Arabidopsis thaliana AL3 PHD finger protein ALFIN-LIKE 3

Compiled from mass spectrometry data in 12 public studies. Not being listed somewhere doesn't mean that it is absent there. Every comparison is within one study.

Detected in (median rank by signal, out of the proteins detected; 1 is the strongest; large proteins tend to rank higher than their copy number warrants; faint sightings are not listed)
- mature pollen	rank 1000 of 3700 (1 study)
- whole plant	rank 2900 of 7500 (2 studies, 2800 to 2900)
- root	rank 3100 of 6400 (2 studies, 2700 to 3600)
- seed	rank 4000 of 7800 (1 study)
- seedling	rank 3600 of 6000 (4 studies, 3300 to 4200)

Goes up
- leaves of 28-day-old Arabidopsis thaliana plants | pNHP1 line vs wild type | 3.4× (n=3)
- leaves of 28-day-old Arabidopsis thaliana plants | pNHP2 line vs wild type | 3× (n=3)

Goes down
- Arabidopsis thaliana plants | nitrogen starvation vs control with nitrogen, in atg5 knockout | 6.2× (n=4)
- Arabidopsis thaliana plants | nitrogen starvation vs control with nitrogen, in atg7 knockout | quantified only in atg7 control (n=4)